Caenorhabditis elegans CELE_Y17G7B.12 – RNA exonuclease 4 [Q9XXI3]

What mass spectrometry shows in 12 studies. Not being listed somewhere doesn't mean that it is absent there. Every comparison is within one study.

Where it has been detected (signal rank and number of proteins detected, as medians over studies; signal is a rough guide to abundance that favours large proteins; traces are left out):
• gonad [#1300 of 2500 (1 study)]
• young adult [#1900 of 5200 (2 studies, 1500 to 2400)]
• whole animal [#2300 of 5000 (3 studies, 2300 to 2900)]
• whole body [#2600 of 5100 (3 studies, 2300 to 3000)]
• whole organism [#3100 of 5200 (2 studies, 2900 to 3300)]

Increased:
• whole adult Caenorhabditis elegans worms fed E. coli HT115; ncl-1 RNAi vs control RNAi at adult day 2: 1.7-fold (n=5)
• whole adult Caenorhabditis elegans worms fed E. coli HT115; ncl-1 RNAi vs control RNAi at adult day 6: 2.4-fold (n=5)
• whole adult Caenorhabditis elegans worms fed E. coli HT115; ncl-1 RNAi vs control RNAi at adult day 12: 2-fold (n=5)

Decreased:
• whole adult Caenorhabditis elegans worms fed E. coli HT115; adult day 12 vs adult day 2, both control RNAi: 1.9-fold (n=5)

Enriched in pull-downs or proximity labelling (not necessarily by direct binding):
• TurboID proximity-labelling pull-downs from adult Caenorhabditis elegans; TurboID::PRG-1 pull-down vs TurboID::PIE-1 3'UTR control: 2.9-fold (n=3)
• TurboID proximity-labelling pull-downs from adult Caenorhabditis elegans; TurboID::NPP-14 pull-down vs TurboID::PIE-1 3'UTR control: 2.1-fold (n=3)

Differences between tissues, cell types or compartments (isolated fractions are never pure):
• Caenorhabditis elegans; gonad vs intestine, tissue pooled from five worms: 11-fold higher (n=4)